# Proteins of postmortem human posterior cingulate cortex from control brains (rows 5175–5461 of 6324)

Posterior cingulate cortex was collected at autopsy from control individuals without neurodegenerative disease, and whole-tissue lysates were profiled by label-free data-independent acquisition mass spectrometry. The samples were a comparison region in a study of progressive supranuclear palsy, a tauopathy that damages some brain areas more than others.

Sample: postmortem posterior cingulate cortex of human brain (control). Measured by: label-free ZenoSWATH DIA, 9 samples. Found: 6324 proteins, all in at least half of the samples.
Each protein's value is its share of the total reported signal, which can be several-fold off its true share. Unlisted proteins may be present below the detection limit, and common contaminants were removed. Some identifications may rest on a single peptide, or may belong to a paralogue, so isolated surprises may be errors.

{"gene": "PCDH8", "abundance (ppm)": 8.1, "seen_in": "9/9"}
{"gene": "GNB1L", "abundance (ppm)": 8.1, "seen_in": "9/9"}
{"gene": "C6orf47", "abundance (ppm)": 8.1, "seen_in": "9/9"}
{"gene": "USP35", "abundance (ppm)": 8.1, "seen_in": "9/9"}
{"gene": "PRAMEF2/PRAMEF1/PRAMEF13", "abundance (ppm)": 8.1, "seen_in": "9/9"}
{"gene": "UNC5C", "abundance (ppm)": 8.1, "seen_in": "9/9"}
{"gene": "PCDHB14", "abundance (ppm)": 8.1, "seen_in": "8/9"}
{"gene": "PRRC1", "abundance (ppm)": 8.1, "seen_in": "9/9"}
{"gene": "MRTO4", "abundance (ppm)": 8.1, "seen_in": "9/9"}
{"gene": "TIMMDC1", "abundance (ppm)": 8.1, "seen_in": "9/9"}
{"gene": "AAAS", "abundance (ppm)": 8.1, "seen_in": "8/9"}
{"gene": "PCNP", "abundance (ppm)": 8, "seen_in": "9/9"}
{"gene": "PHKG2", "abundance (ppm)": 8, "seen_in": "9/9"}
{"gene": "NRP1", "abundance (ppm)": 8, "seen_in": "9/9"}
{"gene": "MPO", "abundance (ppm)": 8, "seen_in": "9/9"}
{"gene": "UBL7", "abundance (ppm)": 8, "seen_in": "8/9"}
{"gene": "HPF1", "abundance (ppm)": 8, "seen_in": "9/9"}
{"gene": "MAP7D2", "abundance (ppm)": 8, "seen_in": "9/9"}
{"gene": "TTC39B", "abundance (ppm)": 8, "seen_in": "9/9"}
{"gene": "KPNA2", "abundance (ppm)": 8, "seen_in": "9/9"}
{"gene": "KCND2", "abundance (ppm)": 8, "seen_in": "9/9"}
{"gene": "ATP11A", "abundance (ppm)": 8, "seen_in": "9/9"}
{"gene": "CTSF", "abundance (ppm)": 8, "seen_in": "9/9"}
{"gene": "KCTD6", "abundance (ppm)": 8, "seen_in": "9/9"}
{"gene": "RTN4RL1", "abundance (ppm)": 8, "seen_in": "8/9"}
{"gene": "EPS8L2", "abundance (ppm)": 8, "seen_in": "8/9"}
{"gene": "KIFC2", "abundance (ppm)": 7.9, "seen_in": "9/9"}
{"gene": "PRKG2", "abundance (ppm)": 7.9, "seen_in": "7/9"}
{"gene": "WLS", "abundance (ppm)": 7.9, "seen_in": "9/9"}
{"gene": "GABRA5", "abundance (ppm)": 7.9, "seen_in": "9/9"}
{"gene": "TAPBP", "abundance (ppm)": 7.9, "seen_in": "8/9"}
{"gene": "SLC39A11", "abundance (ppm)": 7.9, "seen_in": "9/9"}
{"gene": "GOLGA4", "abundance (ppm)": 7.9, "seen_in": "9/9"}
{"gene": "TSPAN13", "abundance (ppm)": 7.9, "seen_in": "9/9"}
{"gene": "BZW2", "abundance (ppm)": 7.9, "seen_in": "9/9"}
{"gene": "ISG15", "abundance (ppm)": 7.9, "seen_in": "9/9"}
{"gene": "CIB1", "abundance (ppm)": 7.9, "seen_in": "9/9"}
{"gene": "EXD2", "abundance (ppm)": 7.9, "seen_in": "9/9"}
{"gene": "UNC13C", "abundance (ppm)": 7.9, "seen_in": "9/9"}
{"gene": "LANCL3", "abundance (ppm)": 7.9, "seen_in": "8/9"}
{"gene": "AKTIP", "abundance (ppm)": 7.9, "seen_in": "9/9"}
{"gene": "PDE8A", "abundance (ppm)": 7.9, "seen_in": "8/9"}
{"gene": "ARHGAP25", "abundance (ppm)": 7.8, "seen_in": "9/9"}
{"gene": "CNOT10", "abundance (ppm)": 7.8, "seen_in": "9/9"}
{"gene": "RHOBTB3", "abundance (ppm)": 7.8, "seen_in": "9/9"}
{"gene": "TIMM17B", "abundance (ppm)": 7.8, "seen_in": "9/9"}
{"gene": "TNFAIP8L3", "abundance (ppm)": 7.8, "seen_in": "8/9"}
{"gene": "KBTBD3", "abundance (ppm)": 7.8, "seen_in": "9/9"}
{"gene": "FAM210A", "abundance (ppm)": 7.8, "seen_in": "7/9"}
{"gene": "IL1RAP", "abundance (ppm)": 7.8, "seen_in": "9/9"}
{"gene": "PPEF1", "abundance (ppm)": 7.8, "seen_in": "9/9"}
{"gene": "LSM14B", "abundance (ppm)": 7.8, "seen_in": "9/9"}
{"gene": "UBXN7", "abundance (ppm)": 7.8, "seen_in": "9/9"}
{"gene": "PLRG1", "abundance (ppm)": 7.8, "seen_in": "9/9"}
{"gene": "SERPINB8", "abundance (ppm)": 7.8, "seen_in": "9/9"}
{"gene": "DHX29", "abundance (ppm)": 7.8, "seen_in": "9/9"}
{"gene": "ITPR3", "abundance (ppm)": 7.8, "seen_in": "6/9"}
{"gene": "ATG2A", "abundance (ppm)": 7.8, "seen_in": "9/9"}
{"gene": "IKBKB", "abundance (ppm)": 7.8, "seen_in": "9/9"}
{"gene": "JPH1", "abundance (ppm)": 7.8, "seen_in": "9/9"}
{"gene": "PPP4R3A", "abundance (ppm)": 7.7, "seen_in": "9/9"}
{"gene": "GPCPD1", "abundance (ppm)": 7.7, "seen_in": "9/9"}
{"gene": "ANPEP", "abundance (ppm)": 7.7, "seen_in": "9/9"}
{"gene": "COG5", "abundance (ppm)": 7.7, "seen_in": "9/9"}
{"gene": "PALM2AKAP2", "abundance (ppm)": 7.7, "seen_in": "9/9"}
{"gene": "HGH1", "abundance (ppm)": 7.7, "seen_in": "9/9"}
{"gene": "ARHGEF25", "abundance (ppm)": 7.7, "seen_in": "9/9"}
{"gene": "PIP5KL1", "abundance (ppm)": 7.7, "seen_in": "9/9"}
{"gene": "CCN2", "abundance (ppm)": 7.7, "seen_in": "8/9"}
{"gene": "ANO8", "abundance (ppm)": 7.7, "seen_in": "9/9"}
{"gene": "IFITM3", "abundance (ppm)": 7.7, "seen_in": "9/9"}
{"gene": "PIGX", "abundance (ppm)": 7.7, "seen_in": "9/9"}
{"gene": "ELANE", "abundance (ppm)": 7.7, "seen_in": "6/9"}
{"gene": "MIA2", "abundance (ppm)": 7.7, "seen_in": "9/9"}
{"gene": "SLC2A5", "abundance (ppm)": 7.6, "seen_in": "8/9"}
{"gene": "SOS1", "abundance (ppm)": 7.6, "seen_in": "9/9"}
{"gene": "MAD1L1", "abundance (ppm)": 7.6, "seen_in": "9/9"}
{"gene": "PRICKLE2", "abundance (ppm)": 7.6, "seen_in": "9/9"}
{"gene": "CHRM3", "abundance (ppm)": 7.6, "seen_in": "9/9"}
{"gene": "LSM12", "abundance (ppm)": 7.6, "seen_in": "8/9"}
{"gene": "PAK4", "abundance (ppm)": 7.6, "seen_in": "9/9"}
{"gene": "MAN2B1", "abundance (ppm)": 7.6, "seen_in": "9/9"}
{"gene": "CDH9", "abundance (ppm)": 7.6, "seen_in": "9/9"}
{"gene": "NCBP2AS2", "abundance (ppm)": 7.6, "seen_in": "9/9"}
{"gene": "CDK17", "abundance (ppm)": 7.6, "seen_in": "9/9"}
{"gene": "TACC2", "abundance (ppm)": 7.6, "seen_in": "9/9"}
{"gene": "CNR1", "abundance (ppm)": 7.6, "seen_in": "9/9"}
{"gene": "PLEKHO2", "abundance (ppm)": 7.6, "seen_in": "9/9"}
{"gene": "MRPS31", "abundance (ppm)": 7.6, "seen_in": "9/9"}
{"gene": "PELP1", "abundance (ppm)": 7.6, "seen_in": "9/9"}
{"gene": "MEGF10", "abundance (ppm)": 7.6, "seen_in": "8/9"}
{"gene": "MFAP4", "abundance (ppm)": 7.6, "seen_in": "5/9"}
{"gene": "PCDHAC2", "abundance (ppm)": 7.6, "seen_in": "9/9"}
{"gene": "MYRIP", "abundance (ppm)": 7.6, "seen_in": "9/9"}
{"gene": "TSPYL4", "abundance (ppm)": 7.5, "seen_in": "8/9"}
{"gene": "SH3BP4", "abundance (ppm)": 7.5, "seen_in": "8/9"}
{"gene": "IFIT2", "abundance (ppm)": 7.5, "seen_in": "8/9"}
{"gene": "LDB3", "abundance (ppm)": 7.5, "seen_in": "9/9"}
{"gene": "PPP1R3G", "abundance (ppm)": 7.5, "seen_in": "9/9"}
{"gene": "CROCC", "abundance (ppm)": 7.5, "seen_in": "9/9"}
{"gene": "NUP37", "abundance (ppm)": 7.5, "seen_in": "9/9"}
{"gene": "CPSF2", "abundance (ppm)": 7.5, "seen_in": "9/9"}
{"gene": "TLE5", "abundance (ppm)": 7.5, "seen_in": "9/9"}
{"gene": "RPL26/RPL26L1", "abundance (ppm)": 7.5, "seen_in": "8/9"}
{"gene": "FERMT3", "abundance (ppm)": 7.5, "seen_in": "9/9"}
{"gene": "MRPL47", "abundance (ppm)": 7.5, "seen_in": "9/9"}
{"gene": "LIN7B", "abundance (ppm)": 7.5, "seen_in": "9/9"}
{"gene": "SLC25A32", "abundance (ppm)": 7.5, "seen_in": "9/9"}
{"gene": "GTPBP10", "abundance (ppm)": 7.5, "seen_in": "9/9"}
{"gene": "ANKRD17", "abundance (ppm)": 7.5, "seen_in": "9/9"}
{"gene": "XKR6", "abundance (ppm)": 7.5, "seen_in": "9/9"}
{"gene": "NUP35", "abundance (ppm)": 7.5, "seen_in": "9/9"}
{"gene": "PKN1", "abundance (ppm)": 7.4, "seen_in": "9/9"}
{"gene": "IGLV3-19", "abundance (ppm)": 7.4, "seen_in": "9/9"}
{"gene": "PDE8B", "abundance (ppm)": 7.4, "seen_in": "9/9"}
{"gene": "DCC", "abundance (ppm)": 7.4, "seen_in": "9/9"}
{"gene": "NMRK1", "abundance (ppm)": 7.4, "seen_in": "8/9"}
{"gene": "RABEP2", "abundance (ppm)": 7.4, "seen_in": "9/9"}
{"gene": "ANKRD16", "abundance (ppm)": 7.4, "seen_in": "9/9"}
{"gene": "ITGA3", "abundance (ppm)": 7.4, "seen_in": "9/9"}
{"gene": "GPX3", "abundance (ppm)": 7.4, "seen_in": "9/9"}
{"gene": "ESAM", "abundance (ppm)": 7.4, "seen_in": "9/9"}
{"gene": "SEMA4A", "abundance (ppm)": 7.4, "seen_in": "9/9"}
{"gene": "MRPS35", "abundance (ppm)": 7.4, "seen_in": "9/9"}
{"gene": "VWA7", "abundance (ppm)": 7.4, "seen_in": "9/9"}
{"gene": "SELENOO", "abundance (ppm)": 7.4, "seen_in": "9/9"}
{"gene": "PLSCR1", "abundance (ppm)": 7.4, "seen_in": "9/9"}
{"gene": "CKMT2", "abundance (ppm)": 7.4, "seen_in": "9/9"}
{"gene": "IRAG1", "abundance (ppm)": 7.4, "seen_in": "9/9"}
{"gene": "AMACR", "abundance (ppm)": 7.4, "seen_in": "9/9"}
{"gene": "AJAP1", "abundance (ppm)": 7.4, "seen_in": "9/9"}
{"gene": "HYCC1", "abundance (ppm)": 7.4, "seen_in": "9/9"}
{"gene": "C17orf75", "abundance (ppm)": 7.3, "seen_in": "9/9"}
{"gene": "MTMR4", "abundance (ppm)": 7.3, "seen_in": "6/9"}
{"gene": "EP300", "abundance (ppm)": 7.3, "seen_in": "8/9"}
{"gene": "JOSD2", "abundance (ppm)": 7.3, "seen_in": "9/9"}
{"gene": "GRK5", "abundance (ppm)": 7.3, "seen_in": "9/9"}
{"gene": "RING1", "abundance (ppm)": 7.3, "seen_in": "9/9"}
{"gene": "FKBP10", "abundance (ppm)": 7.3, "seen_in": "9/9"}
{"gene": "C4B", "abundance (ppm)": 7.3, "seen_in": "7/9"}
{"gene": "FCHSD2", "abundance (ppm)": 7.3, "seen_in": "8/9"}
{"gene": "RHOC", "abundance (ppm)": 7.3, "seen_in": "9/9"}
{"gene": "PFDN4", "abundance (ppm)": 7.3, "seen_in": "9/9"}
{"gene": "TAP1", "abundance (ppm)": 7.3, "seen_in": "7/9"}
{"gene": "STX19", "abundance (ppm)": 7.3, "seen_in": "8/9"}
{"gene": "STMN4", "abundance (ppm)": 7.3, "seen_in": "7/9"}
{"gene": "COX11", "abundance (ppm)": 7.3, "seen_in": "9/9"}
{"gene": "SELENOH", "abundance (ppm)": 7.3, "seen_in": "9/9"}
{"gene": "FNDC3A", "abundance (ppm)": 7.3, "seen_in": "9/9"}
{"gene": "RRP12", "abundance (ppm)": 7.3, "seen_in": "9/9"}
{"gene": "SSU72", "abundance (ppm)": 7.3, "seen_in": "9/9"}
{"gene": "ANO3", "abundance (ppm)": 7.3, "seen_in": "7/9"}
{"gene": "LRFN1", "abundance (ppm)": 7.2, "seen_in": "9/9"}
{"gene": "SCARB1", "abundance (ppm)": 7.2, "seen_in": "8/9"}
{"gene": "RHOF", "abundance (ppm)": 7.2, "seen_in": "9/9"}
{"gene": "TBC1D22B", "abundance (ppm)": 7.2, "seen_in": "9/9"}
{"gene": "RIT2", "abundance (ppm)": 7.2, "seen_in": "9/9"}
{"gene": "UCK1", "abundance (ppm)": 7.2, "seen_in": "9/9"}
{"gene": "RETREG1", "abundance (ppm)": 7.2, "seen_in": "7/9"}
{"gene": "CCNYL1", "abundance (ppm)": 7.2, "seen_in": "8/9"}
{"gene": "CLDN5", "abundance (ppm)": 7.2, "seen_in": "8/9"}
{"gene": "FRYL", "abundance (ppm)": 7.2, "seen_in": "9/9"}
{"gene": "NOP2", "abundance (ppm)": 7.2, "seen_in": "9/9"}
{"gene": "HVCN1", "abundance (ppm)": 7.2, "seen_in": "9/9"}
{"gene": "ASIC2", "abundance (ppm)": 7.2, "seen_in": "8/9"}
{"gene": "ERCC4", "abundance (ppm)": 7.2, "seen_in": "7/9"}
{"gene": "MRPS30", "abundance (ppm)": 7.2, "seen_in": "9/9"}
{"gene": "SEMA4C", "abundance (ppm)": 7.2, "seen_in": "9/9"}
{"gene": "PLPP6", "abundance (ppm)": 7.2, "seen_in": "9/9"}
{"gene": "MAP3K20", "abundance (ppm)": 7.2, "seen_in": "6/9"}
{"gene": "SLC9A9", "abundance (ppm)": 7.2, "seen_in": "8/9"}
{"gene": "DMAC1", "abundance (ppm)": 7.1, "seen_in": "9/9"}
{"gene": "LZTS1", "abundance (ppm)": 7.1, "seen_in": "9/9"}
{"gene": "SCGN", "abundance (ppm)": 7.1, "seen_in": "6/9"}
{"gene": "HERC2", "abundance (ppm)": 7.1, "seen_in": "9/9"}
{"gene": "SDC2", "abundance (ppm)": 7.1, "seen_in": "9/9"}
{"gene": "IPO11", "abundance (ppm)": 7.1, "seen_in": "9/9"}
{"gene": "WDR59", "abundance (ppm)": 7.1, "seen_in": "9/9"}
{"gene": "KCNQ3", "abundance (ppm)": 7.1, "seen_in": "8/9"}
{"gene": "BTD", "abundance (ppm)": 7.1, "seen_in": "9/9"}
{"gene": "C1orf43", "abundance (ppm)": 7.1, "seen_in": "9/9"}
{"gene": "KLHDC9", "abundance (ppm)": 7.1, "seen_in": "9/9"}
{"gene": "CDC73", "abundance (ppm)": 7.1, "seen_in": "9/9"}
{"gene": "ARMC9", "abundance (ppm)": 7.1, "seen_in": "8/9"}
{"gene": "ACVR1", "abundance (ppm)": 7, "seen_in": "9/9"}
{"gene": "DNAJC16", "abundance (ppm)": 7, "seen_in": "9/9"}
{"gene": "PPP4R4", "abundance (ppm)": 7, "seen_in": "9/9"}
{"gene": "PTAR1", "abundance (ppm)": 7, "seen_in": "9/9"}
{"gene": "SHFL", "abundance (ppm)": 7, "seen_in": "9/9"}
{"gene": "VAMP4", "abundance (ppm)": 7, "seen_in": "9/9"}
{"gene": "NAA80", "abundance (ppm)": 7, "seen_in": "9/9"}
{"gene": "UBE2L6", "abundance (ppm)": 7, "seen_in": "9/9"}
{"gene": "PUS1", "abundance (ppm)": 7, "seen_in": "9/9"}
{"gene": "CNOT4", "abundance (ppm)": 7, "seen_in": "9/9"}
{"gene": "LRCH2", "abundance (ppm)": 7, "seen_in": "9/9"}
{"gene": "MAGED1", "abundance (ppm)": 7, "seen_in": "9/9"}
{"gene": "RASSF2", "abundance (ppm)": 7, "seen_in": "9/9"}
{"gene": "FNBP1L", "abundance (ppm)": 7, "seen_in": "9/9"}
{"gene": "EXOSC6", "abundance (ppm)": 7, "seen_in": "9/9"}
{"gene": "NUDT6", "abundance (ppm)": 6.9, "seen_in": "9/9"}
{"gene": "SNUPN", "abundance (ppm)": 6.9, "seen_in": "8/9"}
{"gene": "LRRC8D", "abundance (ppm)": 6.9, "seen_in": "9/9"}
{"gene": "EPB41L5", "abundance (ppm)": 6.9, "seen_in": "9/9"}
{"gene": "SPPL2A", "abundance (ppm)": 6.9, "seen_in": "8/9"}
{"gene": "RIMS4", "abundance (ppm)": 6.9, "seen_in": "9/9"}
{"gene": "PRTN3", "abundance (ppm)": 6.9, "seen_in": "9/9"}
{"gene": "CPSF1", "abundance (ppm)": 6.9, "seen_in": "9/9"}
{"gene": "RHOQ", "abundance (ppm)": 6.9, "seen_in": "9/9"}
{"gene": "KBTBD6", "abundance (ppm)": 6.9, "seen_in": "9/9"}
{"gene": "VEZT", "abundance (ppm)": 6.9, "seen_in": "9/9"}
{"gene": "MTHFR", "abundance (ppm)": 6.9, "seen_in": "9/9"}
{"gene": "SLC43A2", "abundance (ppm)": 6.9, "seen_in": "9/9"}
{"gene": "SLC39A14", "abundance (ppm)": 6.9, "seen_in": "9/9"}
{"gene": "LONRF3", "abundance (ppm)": 6.9, "seen_in": "8/9"}
{"gene": "RBM10", "abundance (ppm)": 6.9, "seen_in": "9/9"}
{"gene": "UEVLD", "abundance (ppm)": 6.9, "seen_in": "9/9"}
{"gene": "NHLRC3", "abundance (ppm)": 6.9, "seen_in": "9/9"}
{"gene": "CNOT3", "abundance (ppm)": 6.9, "seen_in": "9/9"}
{"gene": "POFUT1", "abundance (ppm)": 6.9, "seen_in": "9/9"}
{"gene": "GNPNAT1", "abundance (ppm)": 6.9, "seen_in": "9/9"}
{"gene": "GOLGA2", "abundance (ppm)": 6.8, "seen_in": "9/9"}
{"gene": "ELAPOR2", "abundance (ppm)": 6.8, "seen_in": "9/9"}
{"gene": "DPH5", "abundance (ppm)": 6.8, "seen_in": "9/9"}
{"gene": "ADSS1", "abundance (ppm)": 6.8, "seen_in": "9/9"}
{"gene": "ZNF326", "abundance (ppm)": 6.8, "seen_in": "9/9"}
{"gene": "PDZD2", "abundance (ppm)": 6.8, "seen_in": "9/9"}
{"gene": "PNMA2", "abundance (ppm)": 6.8, "seen_in": "8/9"}
{"gene": "MPPED2", "abundance (ppm)": 6.8, "seen_in": "9/9"}
{"gene": "PFKFB3", "abundance (ppm)": 6.8, "seen_in": "8/9"}
{"gene": "FBXO45", "abundance (ppm)": 6.8, "seen_in": "9/9"}
{"gene": "SDK2", "abundance (ppm)": 6.8, "seen_in": "9/9"}
{"gene": "TREX1", "abundance (ppm)": 6.8, "seen_in": "9/9"}
{"gene": "MUL1", "abundance (ppm)": 6.8, "seen_in": "9/9"}
{"gene": "GRWD1", "abundance (ppm)": 6.8, "seen_in": "9/9"}
{"gene": "EXOC6", "abundance (ppm)": 6.8, "seen_in": "9/9"}
{"gene": "NXN", "abundance (ppm)": 6.8, "seen_in": "8/9"}
{"gene": "MGAT1", "abundance (ppm)": 6.8, "seen_in": "7/9"}
{"gene": "NXF1", "abundance (ppm)": 6.8, "seen_in": "9/9"}
{"gene": "ACTL6A", "abundance (ppm)": 6.8, "seen_in": "9/9"}
{"gene": "TXLNA", "abundance (ppm)": 6.7, "seen_in": "9/9"}
{"gene": "FDX1", "abundance (ppm)": 6.7, "seen_in": "9/9"}
{"gene": "POLRMT", "abundance (ppm)": 6.7, "seen_in": "9/9"}
{"gene": "ZC3H14", "abundance (ppm)": 6.7, "seen_in": "9/9"}
{"gene": "MLIP", "abundance (ppm)": 6.7, "seen_in": "9/9"}
{"gene": "S100A16", "abundance (ppm)": 6.7, "seen_in": "7/9"}
{"gene": "STEAP3", "abundance (ppm)": 6.7, "seen_in": "9/9"}
{"gene": "CD58", "abundance (ppm)": 6.7, "seen_in": "9/9"}
{"gene": "ABCC1", "abundance (ppm)": 6.7, "seen_in": "9/9"}
{"gene": "TRIP6", "abundance (ppm)": 6.7, "seen_in": "9/9"}
{"gene": "MYL9", "abundance (ppm)": 6.7, "seen_in": "6/9"}
{"gene": "ITM2A", "abundance (ppm)": 6.7, "seen_in": "7/9"}
{"gene": "OSBPL11", "abundance (ppm)": 6.7, "seen_in": "9/9"}
{"gene": "TMEM87A", "abundance (ppm)": 6.7, "seen_in": "9/9"}
{"gene": "GOSR2", "abundance (ppm)": 6.7, "seen_in": "9/9"}
{"gene": "TMEM132E", "abundance (ppm)": 6.7, "seen_in": "9/9"}
{"gene": "LGI2", "abundance (ppm)": 6.7, "seen_in": "8/9"}
{"gene": "ATRNL1", "abundance (ppm)": 6.7, "seen_in": "9/9"}
{"gene": "SPNS1", "abundance (ppm)": 6.7, "seen_in": "8/9"}
{"gene": "PPP1R16A", "abundance (ppm)": 6.7, "seen_in": "9/9"}
{"gene": "CA7", "abundance (ppm)": 6.6, "seen_in": "7/9"}
{"gene": "DIS3", "abundance (ppm)": 6.6, "seen_in": "9/9"}
{"gene": "ZFYVE9", "abundance (ppm)": 6.6, "seen_in": "6/9"}
{"gene": "ARHGEF10L", "abundance (ppm)": 6.6, "seen_in": "9/9"}
{"gene": "SRSF5", "abundance (ppm)": 6.6, "seen_in": "7/9"}
{"gene": "PEX3", "abundance (ppm)": 6.6, "seen_in": "9/9"}
{"gene": "C1R", "abundance (ppm)": 6.6, "seen_in": "9/9"}
{"gene": "BICD1", "abundance (ppm)": 6.6, "seen_in": "9/9"}
{"gene": "UBR7", "abundance (ppm)": 6.6, "seen_in": "9/9"}
{"gene": "LIMA1", "abundance (ppm)": 6.6, "seen_in": "9/9"}
{"gene": "GYG2", "abundance (ppm)": 6.6, "seen_in": "8/9"}
{"gene": "ITGA5", "abundance (ppm)": 6.6, "seen_in": "7/9"}
{"gene": "THBS1", "abundance (ppm)": 6.6, "seen_in": "8/9"}
{"gene": "SYT6", "abundance (ppm)": 6.6, "seen_in": "9/9"}
{"gene": "FHL2", "abundance (ppm)": 6.6, "seen_in": "9/9"}
{"gene": "SLC6A8", "abundance (ppm)": 6.6, "seen_in": "8/9"}
{"gene": "RNF14", "abundance (ppm)": 6.6, "seen_in": "7/9"}
{"gene": "PIGO", "abundance (ppm)": 6.6, "seen_in": "9/9"}
{"gene": "SLITRK4", "abundance (ppm)": 6.6, "seen_in": "9/9"}
{"gene": "MCOLN1", "abundance (ppm)": 6.6, "seen_in": "9/9"}
{"gene": "MYBBP1A", "abundance (ppm)": 6.6, "seen_in": "9/9"}
{"gene": "CSTF1", "abundance (ppm)": 6.6, "seen_in": "9/9"}
{"gene": "ATG12", "abundance (ppm)": 6.6, "seen_in": "9/9"}
{"gene": "DDX24", "abundance (ppm)": 6.6, "seen_in": "9/9"}
{"gene": "COBLL1", "abundance (ppm)": 6.6, "seen_in": "9/9"}
{"gene": "IRAK1", "abundance (ppm)": 6.5, "seen_in": "9/9"}
{"gene": "ABI3", "abundance (ppm)": 6.5, "seen_in": "8/9"}
{"gene": "PNKD", "abundance (ppm)": 6.5, "seen_in": "9/9"}